APZ42_011665 60S ribosomal protein L7, Daphnia magna [A0A162SW78]

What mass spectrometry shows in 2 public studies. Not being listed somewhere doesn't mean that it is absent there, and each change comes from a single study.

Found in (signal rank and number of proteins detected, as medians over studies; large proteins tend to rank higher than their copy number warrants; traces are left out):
• whole organism; no. 87 of 2300 (1 study)
• gut; no. 130 of 5000 (1 study)
• whole body; no. 170 of 4400 (1 study)